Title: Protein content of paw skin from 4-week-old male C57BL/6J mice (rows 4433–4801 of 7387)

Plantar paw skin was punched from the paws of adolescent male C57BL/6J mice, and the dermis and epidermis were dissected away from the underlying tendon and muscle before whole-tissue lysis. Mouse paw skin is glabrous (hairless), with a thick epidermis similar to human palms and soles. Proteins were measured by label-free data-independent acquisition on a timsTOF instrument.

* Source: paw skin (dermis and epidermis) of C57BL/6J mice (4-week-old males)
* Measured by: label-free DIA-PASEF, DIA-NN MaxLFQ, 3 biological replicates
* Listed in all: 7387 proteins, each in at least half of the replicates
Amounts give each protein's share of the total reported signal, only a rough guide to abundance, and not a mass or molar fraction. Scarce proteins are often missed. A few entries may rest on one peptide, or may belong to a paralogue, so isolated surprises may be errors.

4433. Lrrc45 (Leucine-rich repeat-containing protein 45) — 13 ppm
4434. Oxsm (3-oxoacyl-[acyl-carrier-protein] synthase, mitochondrial) — 13 ppm
4435. Sympk (Symplekin) — 13 ppm
4436. Cuta (Protein CutA) — 13 ppm
4437. Ube2h (Ubiquitin-conjugating enzyme E2 H) — 13 ppm
4438. Arsb (Arylsulfatase B) — 13 ppm
4439. Dhx8 (ATP-dependent RNA helicase DHX8) — 13 ppm
4440. Ccdc186 (Coiled-coil domain-containing protein 186) — 13 ppm
4441. Rnf114 (E3 ubiquitin-protein ligase RNF114) — 13 ppm
4442. Calcoco1 (Calcium-binding and coiled-coil domain-containing protein 1) — 13 ppm
4443. P2rx4 (P2X purinoceptor 4) — 13 ppm
4444. Maip1 (m-AAA protease-interacting protein 1, mitochondrial) — 13 ppm
4445. Cdk9 (Cyclin-dependent kinase 9) — 13 ppm
4446. Pex5 (Peroxisomal targeting signal 1 receptor) — 13 ppm
4447. Mettl1 (tRNA (guanine-N(7)-)-methyltransferase) — 13 ppm
4448. Scfd2 (Sec1 family domain-containing protein 2) — 13 ppm
4449. Mtmr12 (Myotubularin-related protein 12) — 13 ppm
4450. Znf622 (Cytoplasmic 60S subunit biogenesis factor ZNF622) — 13 ppm
4451. Islr (Immunoglobulin superfamily containing leucine-rich repeat protein) — 13 ppm
4452. Wdr44 (WD repeat-containing protein 44) — 13 ppm
4453. Sash1 (SAM and SH3 domain-containing protein 1) — 13 ppm
4454. Safb2 (Scaffold attachment factor B2) — 13 ppm
4455. Pip5k1a/Pip5k1c (Phosphatidylinositol 4-phosphate 5-kinase type-1 alpha) — 13 ppm
4456. Usp25 (Ubiquitin carboxyl-terminal hydrolase 25) — 13 ppm
4457. Dph5 (Diphthine methyl ester synthase) — 13 ppm
4458. Amacr (Alpha-methylacyl-CoA racemase) — 13 ppm
4459. Reck (Reversion-inducing cysteine-rich protein with Kazal motifs) — 13 ppm
4460. Polr2g (DNA-directed RNA polymerase II subunit RPB7) — 13 ppm
4461. Pawr (PRKC apoptosis WT1 regulator protein) — 13 ppm
4462. Mfn2 (Mitofusin-2) — 13 ppm
4463. Dimt1 (Dimethyladenosine transferase) — 13 ppm
4464. Mboat2 (Membrane-bound glycerophospholipid O-acyltransferase 2) — 13 ppm
4465. Nmt2 (Glycylpeptide N-tetradecanoyltransferase 2) — 13 ppm
4466. Poglut1 (Protein O-glucosyltransferase 1) — 13 ppm
4467. Wdr70 (WD repeat-containing protein 70) — 13 ppm
4468. Atr (Serine/threonine-protein kinase ATR) — 13 ppm
4469. Mettl9 (Protein-L-histidine N-pros-methyltransferase) — 13 ppm
4470. Hace1 (E3 ubiquitin-protein ligase HACE1) — 13 ppm
4471. Axl (Tyrosine-protein kinase receptor UFO) — 13 ppm
4472. Nvl (Nuclear valosin-containing protein-like) — 13 ppm
4473. Rai14 (Ankycorbin) — 13 ppm
4474. Crebbp/Ep300 (Histone lysine acetyltransferase CREBBP) — 13 ppm
4475. Ubap1 (Ubiquitin-associated protein 1) — 13 ppm
4476. Hccs (Holocytochrome c-type synthase) — 13 ppm
4477. Mipep (Mitochondrial intermediate peptidase) — 13 ppm
4478. Odr4 (Protein odr-4 homolog) — 13 ppm
4479. Max (Protein max) — 13 ppm
4480. Tor3a (Torsin-3A) — 13 ppm
4481. Ttc7a (Tetratricopeptide repeat protein 7A) — 13 ppm
4482. Recql (ATP-dependent DNA helicase Q1) — 13 ppm
4483. Traf6 (TNF receptor-associated factor 6) — 13 ppm
4484. Tmem168 (Transmembrane protein 168) — 13 ppm
4485. Ldlrap1 (Low density lipoprotein receptor adapter protein 1) — 13 ppm
4486. Tfap2c (Transcription factor AP-2 gamma) — 13 ppm
4487. Ndufs6 (NADH dehydrogenase [ubiquinone] iron-sulfur protein 6, mitochondrial) — 13 ppm
4488. Clp1 (Polyribonucleotide 5'-hydroxyl-kinase Clp1) — 13 ppm
4489. Faah (Fatty-acid amide hydrolase 1) — 13 ppm
4490. Dpp9 (Dipeptidyl peptidase 9) — 13 ppm
4491. Trim33 (E3 ubiquitin-protein ligase TRIM33) — 13 ppm
4492. Tbcc (Tubulin-specific chaperone C) — 13 ppm
4493. Cbl/Cblb (E3 ubiquitin-protein ligase CBL) — 13 ppm
4494. Vcpip1 (Deubiquitinating protein VCPIP1) — 13 ppm
4495. Tfip11 (Tuftelin-interacting protein 11) — 13 ppm
4496. Itga1 (Integrin alpha-1) — 13 ppm
4497. Mag (Myelin-associated glycoprotein) — 13 ppm
4498. Wtap (Pre-mRNA-splicing regulator WTAP) — 13 ppm
4499. Hlcs (Biotin--protein ligase) — 13 ppm
4500. Eno2 (Gamma-enolase) — 13 ppm
4501. Rint1 (RAD50-interacting protein 1) — 13 ppm
4502. Wdr47 (WD repeat-containing protein 47) — 13 ppm
4503. Cstf2 (Cleavage stimulation factor subunit 2) — 13 ppm
4504. Papola (Poly(A) polymerase alpha) — 13 ppm
4505. Ndufb4 (NADH dehydrogenase [ubiquinone] 1 beta subcomplex subunit 4) — 13 ppm
4506. Cdh5 (Cadherin-5) — 12 ppm
4507. Isca2 (Iron-sulfur cluster assembly 2 homolog, mitochondrial) — 12 ppm
4508. Trip13 (Pachytene checkpoint protein 2 homolog) — 12 ppm
4509. Uprt (Uracil phosphoribosyltransferase homolog) — 12 ppm
4510. Ptpn12 (Tyrosine-protein phosphatase non-receptor type 12) — 12 ppm
4511. Utp20 (Small subunit processome component 20 homolog) — 12 ppm
4512. Pdcl (Phosducin-like protein) — 12 ppm
4513. Slc39a11 (Zinc transporter ZIP11) — 12 ppm
4514. Cggbp1 (CGG triplet repeat-binding protein 1) — 12 ppm
4515. Retreg2 (Reticulophagy regulator 2) — 12 ppm
4516. Mrps33 (Small ribosomal subunit protein mS33) — 12 ppm
4517. Nrbp2 (Nuclear receptor-binding protein 2) — 12 ppm
4518. Eif4e2 (Eukaryotic translation initiation factor 4E type 2) — 12 ppm
4519. Ints2 (Integrator complex subunit 2) — 12 ppm
4520. Lsm7 (U6 snRNA-associated Sm-like protein LSm7) — 12 ppm
4521. Arhgap27 (Rho GTPase-activating protein 27) — 12 ppm
4522. Znf593 (Zinc finger protein 593) — 12 ppm
4523. Kiaa0513 (Uncharacterized protein KIAA0513) — 12 ppm
4524. Gid8 (Glucose-induced degradation protein 8 homolog) — 12 ppm
4525. Arpp19 (cAMP-regulated phosphoprotein 19) — 12 ppm
4526. Tma7 (Translation machinery-associated protein 7) — 12 ppm
4527. Pdzd8 (PDZ domain-containing protein 8) — 12 ppm
4528. Elmo2 (Engulfment and cell motility protein 2) — 12 ppm
4529. Sbno1 (Protein strawberry notch homolog 1) — 12 ppm
4530. Cfd (Complement factor D) — 12 ppm
4531. Crispld2/Pi15 (Cysteine-rich secretory protein LCCL domain-containing 2) — 12 ppm
4532. Gmpr2 (GMP reductase 2) — 12 ppm
4533. Glmn (Glomulin) — 12 ppm
4534. Mrpl57 (Large ribosomal subunit protein mL63) — 12 ppm
4535. Riok1 (Serine/threonine-protein kinase RIO1) — 12 ppm
4536. Mocos (Molybdenum cofactor sulfurase) — 12 ppm
4537. Smpdl3a (Cyclic GMP-AMP phosphodiesterase SMPDL3A) — 12 ppm
4538. Ate1 (Arginyl-tRNA--protein transferase 1) — 12 ppm
4539. Ngef (Ephexin-1) — 12 ppm
4540. Col16a1 (Collagen alpha-1(XVI) chain) — 12 ppm
4541. C2 (Complement C2) — 12 ppm
4542. Dcun1d5 (DCN1-like protein 5) — 12 ppm
4543. Ankle2 (Ankyrin repeat and LEM domain-containing protein 2) — 12 ppm
4544. Bri3bp (BRI3-binding protein) — 12 ppm
4545. Cetn2 (Centrin-2) — 12 ppm
4546. C2cd2 (C2 domain-containing protein 2) — 12 ppm
4547. Selenon (Selenoprotein N) — 12 ppm
4548. Mbl1 (Mannose-binding protein A) — 12 ppm
4549. Prkg1 (cGMP-dependent protein kinase 1) — 12 ppm
4550. Slc12a4 (Solute carrier family 12 member 4) — 12 ppm
4551. Mrpl21 (Large ribosomal subunit protein bL21m) — 12 ppm
4552. Nudt12 (NAD-capped RNA hydrolase NUDT12) — 12 ppm
4553. Camk2b/Camk2g (Calcium/calmodulin-dependent protein kinase type II subunit beta) — 12 ppm
4554. Osbpl5 (Oxysterol-binding protein-related protein 5) — 12 ppm
4555. Commd7 (COMM domain-containing protein 7) — 12 ppm
4556. Dock8 (Dedicator of cytokinesis protein 8) — 12 ppm
4557. Atg12 (Ubiquitin-like protein ATG12) — 12 ppm
4558. Muc15 (Mucin-15) — 12 ppm
4559. Sdf4 (45 kDa calcium-binding protein) — 12 ppm
4560. Tmed1 (Transmembrane emp24 domain-containing protein 1) — 12 ppm
4561. Retreg3 (Reticulophagy regulator 3) — 12 ppm
4562. Gosr1 (Golgi SNAP receptor complex member 1) — 12 ppm
4563. Lonp2 (Lon protease homolog 2, peroxisomal) — 12 ppm
4564. Sdad1 (Protein SDA1 homolog) — 12 ppm
4565. Tmbim1 (Protein lifeguard 3) — 12 ppm
4566. Prpsap2 (Phosphoribosyl pyrophosphate synthase-associated protein 2) — 12 ppm
4567. Ephx3 (Epoxide hydrolase 3) — 12 ppm
4568. Nemp1 (Nuclear envelope integral membrane protein 1) — 12 ppm
4569. Mb21d2 (Nucleotidyltransferase MB21D2) — 12 ppm
4570. Mrps6 (Small ribosomal subunit protein bS6m) — 12 ppm
4571. Creg1 (Protein CREG1) — 12 ppm
4572. Rnf214 (RING finger protein 214) — 12 ppm
4573. Cdk12/Cdk13 (Cyclin-dependent kinase 12) — 12 ppm
4574. Lifr (Leukemia inhibitory factor receptor) — 12 ppm
4575. Rusf1 (RUS family member 1) — 12 ppm
4576. Rabac1 (Prenylated Rab acceptor protein 1) — 12 ppm
4577. Pcmtd1 (Protein-L-isoaspartate O-methyltransferase domain-containing protein 1) — 12 ppm
4578. Capn7 (Calpain-7) — 12 ppm
4579. Tanc1 (Protein TANC1) — 12 ppm
4580. Timm21 (Mitochondrial import inner membrane translocase subunit Tim21) — 12 ppm
4581. Hdac3 (Histone deacetylase 3) — 12 ppm
4582. Ogfr (Opioid growth factor receptor) — 12 ppm
4583. D17h6s53e (Uncharacterized protein C6orf47 homolog) — 12 ppm
4584. Amdhd2 (N-acetylglucosamine-6-phosphate deacetylase) — 12 ppm
4585. Tcn2 (Transcobalamin-2) — 12 ppm
4586. Tspan14 (Tetraspanin-14) — 12 ppm
4587. Ptpn2 (Tyrosine-protein phosphatase non-receptor type 2) — 12 ppm
4588. Tnnt3 (Troponin T, fast skeletal muscle) — 12 ppm, detected in 2 of 3
4589. Helb (DNA helicase B) — 12 ppm
4590. Ppm1f (Protein phosphatase 1F) — 12 ppm
4591. Rbm34 (RNA-binding protein 34) — 12 ppm
4592. Dmac2l (ATP synthase subunit s, mitochondrial) — 12 ppm
4593. Ripk3 (Receptor-interacting serine/threonine-protein kinase 3) — 12 ppm
4594. C1d (Nuclear nucleic acid-binding protein C1D) — 12 ppm
4595. Eif2d (Eukaryotic translation initiation factor 2D) — 12 ppm
4596. Tubgcp3 (Gamma-tubulin complex component 3) — 12 ppm
4597. Nkiras2 (NF-kappa-B inhibitor-interacting Ras-like protein 2) — 12 ppm
4598. Tp53rk — 12 ppm
4599. Utp11 (Probable U3 small nucleolar RNA-associated protein 11) — 12 ppm
4600. Epha1 (Ephrin type-A receptor 1) — 12 ppm
4601. Glt8d1 (Glycosyltransferase 8 domain-containing protein 1) — 12 ppm
4602. Hint3 (Adenosine 5'-monophosphoramidase HINT3) — 12 ppm
4603. Ralgapa1 (Ral GTPase-activating protein subunit alpha-1) — 12 ppm
4604. Dcaf11 (DDB1- and CUL4-associated factor 11) — 12 ppm
4605. Ubxn7 (UBX domain-containing protein 7) — 12 ppm
4606. Pam (Peptidyl-glycine alpha-amidating monooxygenase) — 12 ppm
4607. Wdr4 (tRNA (guanine-N(7)-)-methyltransferase non-catalytic subunit WDR4) — 12 ppm
4608. Rcl1 (RNA 3'-terminal phosphate cyclase-like protein) — 12 ppm
4609. Ints7 (Integrator complex subunit 7) — 12 ppm
4610. Cep290 (Centrosomal protein of 290 kDa) — 12 ppm
4611. Rbsn (Rabenosyn-5) — 12 ppm
4612. Znf638 (Zinc finger protein 638) — 12 ppm
4613. Sfrp1 (Secreted frizzled-related protein 1) — 12 ppm
4614. Smyd5 (Protein-lysine N-trimethyltransferase SMYD5) — 12 ppm
4615. Slc35b2 (Adenosine 3'-phospho 5'-phosphosulfate transporter 1) — 12 ppm
4616. Def6 (Differentially expressed in FDCP 6) — 12 ppm
4617. Ddr1 (Epithelial discoidin domain-containing receptor 1) — 12 ppm
4618. Aven (Cell death regulator Aven) — 12 ppm
4619. Ddx10 (Probable ATP-dependent RNA helicase DDX10) — 12 ppm
4620. Rras2 (Ras-related protein R-Ras2) — 12 ppm
4621. Endog (Endonuclease G, mitochondrial) — 12 ppm
4622. Tead1/Tead3 (Transcriptional enhancer factor TEF-1) — 12 ppm
4623. Mindy2 (Ubiquitin carboxyl-terminal hydrolase MINDY-2) — 12 ppm
4624. Mapk12 (Mitogen-activated protein kinase 12) — 12 ppm
4625. Tp53bp1 (TP53-binding protein 1) — 12 ppm
4626. Mtmr2 (Phosphatidylinositol-3,5-bisphosphate 3-phosphatase MTMR2) — 12 ppm
4627. Plch1 (1-phosphatidylinositol 4,5-bisphosphate phosphodiesterase eta-1) — 12 ppm
4628. Pip4k2a/Pip4k2b (Phosphatidylinositol 5-phosphate 4-kinase type-2 alpha) — 12 ppm
4629. Chkb (Choline/ethanolamine kinase) — 12 ppm
4630. Fhip1a (FHF complex subunit HOOK-interacting protein 1A) — 12 ppm
4631. Ppan (Suppressor of SWI4 1 homolog) — 12 ppm
4632. Nup58 (Nucleoporin p58/p45) — 12 ppm
4633. Fkbp14 (Peptidyl-prolyl cis-trans isomerase FKBP14) — 12 ppm
4634. Rprd2 (Regulation of nuclear pre-mRNA domain-containing protein 2) — 12 ppm
4635. Yif1a (Protein YIF1A) — 12 ppm
4636. Mrps34 (Small ribosomal subunit protein mS34) — 12 ppm
4637. Hcar2 (Hydroxycarboxylic acid receptor 2) — 12 ppm
4638. Exosc1 (Exosome complex component CSL4) — 12 ppm
4639. Tapt1 (Transmembrane anterior posterior transformation protein 1) — 12 ppm
4640. Ap1s3 (AP-1 complex subunit sigma-3) — 12 ppm
4641. Ces1f (Carboxylesterase 1F) — 12 ppm
4642. Golga1 (Golgin subfamily A member 1) — 12 ppm
4643. Coq3 (Ubiquinone biosynthesis O-methyltransferase, mitochondrial) — 12 ppm
4644. Fez2 (Fasciculation and elongation protein zeta-2) — 11 ppm
4645. Adgrg1 (Adhesion G-protein coupled receptor G1) — 11 ppm
4646. Pgghg (Protein-glucosylgalactosylhydroxylysine glucosidase) — 11 ppm
4647. Cops7b (COP9 signalosome complex subunit 7b) — 11 ppm
4648. Borcs6 (BLOC-1-related complex subunit 6) — 11 ppm
4649. Tap1 (Antigen peptide transporter 1) — 11 ppm
4650. Llgl1 (Lethal(2) giant larvae protein homolog 1) — 11 ppm
4651. Mpc2 (Mitochondrial pyruvate carrier 2) — 11 ppm
4652. Zc3h13 (Zinc finger CCCH domain-containing protein 13) — 11 ppm
4653. Sugp1 (SURP and G-patch domain-containing protein 1) — 11 ppm
4654. Rbm42 (RNA-binding protein 42) — 11 ppm
4655. Steep1 (STING ER exit protein) — 11 ppm
4656. Agps (Alkyldihydroxyacetonephosphate synthase, peroxisomal) — 11 ppm
4657. Cnot8 (CCR4-NOT transcription complex subunit 8) — 11 ppm
4658. Gna15 (Guanine nucleotide-binding protein subunit alpha-15) — 11 ppm
4659. Rabl3 (Rab-like protein 3) — 11 ppm
4660. Rnaseh2b (Ribonuclease H2 subunit B) — 11 ppm
4661. Ano1 (Anoctamin-1) — 11 ppm
4662. Ltb4r2 (Leukotriene B4 receptor 2) — 11 ppm
4663. Ctps2 (CTP synthase 2) — 11 ppm
4664. Focad (Focadhesin) — 11 ppm
4665. Yars2 (Tyrosine--tRNA ligase, mitochondrial) — 11 ppm
4666. Mre11 (Double-strand break repair protein MRE11) — 11 ppm
4667. Dnase1l3 (Deoxyribonuclease gamma) — 11 ppm
4668. S100b (Protein S100-B) — 11 ppm
4669. Ggt6 (Glutathione hydrolase 6) — 11 ppm
4670. Rab7b (Ras-related protein Rab-7b) — 11 ppm
4671. Cpxm1 (Probable carboxypeptidase X1) — 11 ppm
4672. Usp19 (Ubiquitin carboxyl-terminal hydrolase 19) — 11 ppm
4673. Dnajc19 (Mitochondrial import inner membrane translocase subunit TIM14) — 11 ppm
4674. Wdr75 (WD repeat-containing protein 75) — 11 ppm
4675. Trim16 (Tripartite motif-containing protein 16) — 11 ppm
4676. P2rx7 (P2X purinoceptor 7) — 11 ppm
4677. Trmt2a (tRNA (uracil-5-)-methyltransferase homolog A) — 11 ppm
4678. Dock10/Dock11/Dock9 (Dedicator of cytokinesis protein 10) — 11 ppm
4679. Vsnl1 (Visinin-like protein 1) — 11 ppm
4680. Tlcd1 (TLC domain-containing protein 1) — 11 ppm
4681. Duoxa1/Duoxa2 (Dual oxidase maturation factor 1) — 11 ppm
4682. P3h4 (Endoplasmic reticulum protein SC65) — 11 ppm
4683. Ncf2 (Neutrophil cytosol factor 2) — 11 ppm
4684. Srpx2 (Sushi repeat-containing protein SRPX2) — 11 ppm
4685. Wrnip1 (ATPase WRNIP1) — 11 ppm
4686. Senp3 (Sentrin-specific protease 3) — 11 ppm
4687. Edc3 (Enhancer of mRNA-decapping protein 3) — 11 ppm
4688. Sntb1 (Beta-1-syntrophin) — 11 ppm
4689. Stxbp5 (Syntaxin-binding protein 5) — 11 ppm
4690. Znf512 (Zinc finger protein 512) — 11 ppm
4691. Qsox2 (Sulfhydryl oxidase 2) — 11 ppm
4692. Ppt1 (Palmitoyl-protein thioesterase 1) — 11 ppm
4693. Ttc4 (Tetratricopeptide repeat protein 4) — 11 ppm
4694. Galc (Galactocerebrosidase) — 11 ppm
4695. Dnajc6/Gak (Auxilin) — 11 ppm
4696. Nudt19 (Acyl-coenzyme A diphosphatase NUDT19) — 11 ppm
4697. Aftph (Aftiphilin) — 11 ppm
4698. Slc12a7 (Solute carrier family 12 member 7) — 11 ppm
4699. Akt1s1 (Proline-rich AKT1 substrate 1) — 11 ppm
4700. Prkab1 (5'-AMP-activated protein kinase subunit beta-1) — 11 ppm
4701. Mbl2 (Mannose-binding protein C) — 11 ppm
4702. Emc10 (ER membrane protein complex subunit 10) — 11 ppm
4703. Cyp27a1 (Sterol 26-hydroxylase, mitochondrial) — 11 ppm
4704. Golph3l (Golgi phosphoprotein 3-like) — 11 ppm
4705. Cbwd1 — 11 ppm
4706. Ctsf (Cathepsin F) — 11 ppm
4707. Mcur1 (Mitochondrial calcium uniporter regulator 1) — 11 ppm
4708. Ankrd22 (Ankyrin repeat domain-containing protein 22) — 11 ppm
4709. Ctu1 (Cytoplasmic tRNA 2-thiolation protein 1) — 11 ppm
4710. Gla (Alpha-galactosidase A) — 11 ppm
4711. Nat9 (Alpha/beta-tubulin-N-acetyltransferase 9) — 11 ppm
4712. Lrrc20 (Leucine-rich repeat-containing protein 20) — 11 ppm
4713. Camsap2 (Calmodulin-regulated spectrin-associated protein 2) — 11 ppm
4714. Nubp1 (Cytosolic Fe-S cluster assembly factor NUBP1) — 11 ppm
4715. Scd3 (Acyl-CoA desaturase 3) — 11 ppm
4716. Pnpla8 (Calcium-independent phospholipase A2-gamma) — 11 ppm
4717. Reep3 (Receptor expression-enhancing protein 3) — 11 ppm
4718. Tsr2 (Pre-rRNA-processing protein TSR2 homolog) — 11 ppm
4719. Dmxl1 (DmX-like protein 1) — 11 ppm
4720. Maged1 (Melanoma-associated antigen D1) — 11 ppm
4721. Naa20 (N-alpha-acetyltransferase 20) — 11 ppm
4722. Igsf3 (Immunoglobulin superfamily member 3) — 11 ppm
4723. Gpr108 (Protein GPR108) — 11 ppm
4724. Rbp7 (Retinoid-binding protein 7) — 11 ppm
4725. Spag1 (Sperm-associated antigen 1) — 11 ppm
4726. Rbm4/Rbm4b (RNA-binding protein 4) — 11 ppm
4727. Morf4l1 (Mortality factor 4-like protein 1) — 11 ppm
4728. Plekha7 (Pleckstrin homology domain-containing family A member 7) — 11 ppm
4729. Gadd45gip1 (Large ribosomal subunit protein mL64) — 11 ppm
4730. Tmem104 (Transmembrane protein 104) — 11 ppm
4731. Il6st (Interleukin-6 receptor subunit beta) — 11 ppm
4732. Ipo13 (Importin-13) — 11 ppm
4733. Exosc3 (Exosome complex component RRP40) — 11 ppm
4734. Nelfa (Negative elongation factor A) — 11 ppm
4735. Rtkn (Rhotekin) — 11 ppm
4736. Gnpnat1 (Glucosamine 6-phosphate N-acetyltransferase) — 11 ppm
4737. Ppif (Peptidyl-prolyl cis-trans isomerase F, mitochondrial) — 11 ppm
4738. Lysmd1/Lysmd2 (LysM and putative peptidoglycan-binding domain-containing protein 1) — 11 ppm
4739. Myo9b (Unconventional myosin-IXb) — 11 ppm
4740. Urm1 (Ubiquitin-related modifier 1) — 11 ppm
4741. Hdhd3 (Haloacid dehalogenase-like hydrolase domain-containing protein 3) — 11 ppm
4742. Septin6 (Septin-6) — 11 ppm
4743. Ciapin1 (Anamorsin) — 11 ppm
4744. Zdhhc13 (Palmitoyltransferase ZDHHC13) — 11 ppm
4745. Mepce (7SK snRNA methylphosphate capping enzyme) — 11 ppm
4746. Naa16 (N-alpha-acetyltransferase 16, NatA auxiliary subunit) — 11 ppm
4747. Wdtc1 (WD and tetratricopeptide repeats protein 1) — 11 ppm
4748. Alkbh3 (Alpha-ketoglutarate-dependent dioxygenase alkB homolog 3) — 11 ppm
4749. Slc9a3r2 — 11 ppm
4750. Tle5 (TLE family member 5) — 11 ppm
4751. Celf2 (CUGBP Elav-like family member 2) — 11 ppm
4752. Ncaph (Condensin complex subunit 2) — 11 ppm
4753. Mxra8 (Matrix remodeling-associated protein 8) — 11 ppm
4754. Yipf5 (Protein YIPF5) — 11 ppm
4755. Samd9l (Sterile alpha motif domain-containing protein 9-like) — 11 ppm
4756. Mrps9 (Small ribosomal subunit protein uS9m) — 11 ppm
4757. Creld1 (Protein disulfide isomerase Creld1) — 11 ppm
4758. Mbd3 (Methyl-CpG-binding domain protein 3) — 11 ppm
4759. Zfyve19 (Abscission/NoCut checkpoint regulator) — 11 ppm
4760. Renbp (N-acylglucosamine 2-epimerase) — 11 ppm
4761. Trim43a (Tripartite motif-containing protein 43A) — 11 ppm
4762. Ppp1r14c (Protein phosphatase 1 regulatory subunit 14C) — 11 ppm
4763. EEF1AKNMT — 11 ppm
4764. Synj2bp (Synaptojanin-2-binding protein) — 11 ppm
4765. Atad2 (ATPase family AAA domain-containing protein 2) — 11 ppm
4766. Suds3 (Sin3 histone deacetylase corepressor complex component SDS3) — 11 ppm
4767. Yrdc (Threonylcarbamoyl-AMP synthase) — 11 ppm
4768. Pih1d1 (PIH1 domain-containing protein 1) — 11 ppm
4769. Ndufa2 (NADH dehydrogenase [ubiquinone] 1 alpha subcomplex subunit 2) — 11 ppm
4770. Scara3 (Scavenger receptor class A member 3) — 11 ppm
4771. Dcxr (L-xylulose reductase) — 11 ppm
4772. Chmp6 (Charged multivesicular body protein 6) — 11 ppm
4773. Rin2 (Ras and Rab interactor 2) — 11 ppm
4774. Gorasp1 (Golgi reassembly-stacking protein 1) — 11 ppm
4775. Ifi205a (Interferon-activable protein 205-A) — 11 ppm
4776. H2-Aa — 11 ppm
4777. Ebag9 (Receptor-binding cancer antigen expressed on SiSo cells) — 11 ppm
4778. Mpp2/Pals2 (MAGUK p55 subfamily member 2) — 11 ppm
4779. Rrp15 (RRP15-like protein) — 11 ppm
4780. Samd4b (Protein Smaug homolog 2) — 11 ppm
4781. Pald1 (Paladin) — 11 ppm
4782. Vav3 (Guanine nucleotide exchange factor VAV3) — 11 ppm
4783. Ube2q1/Ube2q2 (Ubiquitin-conjugating enzyme E2 Q1) — 11 ppm
4784. Junb (Transcription factor JunB) — 11 ppm
4785. Timm13 (Mitochondrial import inner membrane translocase subunit Tim13) — 11 ppm
4786. Tgfbr3 (Transforming growth factor beta receptor type 3) — 11 ppm
4787. Tbl1xr1 (F-box-like/WD repeat-containing protein TBL1XR1) — 11 ppm
4788. Ppil2 (RING-type E3 ubiquitin-protein ligase PPIL2) — 11 ppm
4789. Madd (MAP kinase-activating death domain protein) — 11 ppm
4790. Arih2 (E3 ubiquitin-protein ligase ARIH2) — 11 ppm
4791. Snca (Alpha-synuclein) — 11 ppm
4792. Atp2c1 (Calcium-transporting ATPase type 2C member 1) — 11 ppm
4793. Cwc25 (Pre-mRNA-splicing factor CWC25 homolog) — 11 ppm
4794. Ddx20 (Probable ATP-dependent RNA helicase DDX20) — 11 ppm
4795. Vps13a (Intermembrane lipid transfer protein VPS13A) — 10 ppm
4796. Psmd10 (26S proteasome non-ATPase regulatory subunit 10) — 10 ppm, detected in 2 of 3
4797. Pop4 (Ribonuclease P protein subunit p29) — 10 ppm
4798. Ncf4 (Neutrophil cytosol factor 4) — 10 ppm
4799. Fbxo45 (F-box/SPRY domain-containing protein 1) — 10 ppm
4800. Lmod1 (Leiomodin-1) — 10 ppm
4801. Ppp2r2d (Serine/threonine-protein phosphatase 2A 55 kDa regulatory subunit B delta isoform) — 10 ppm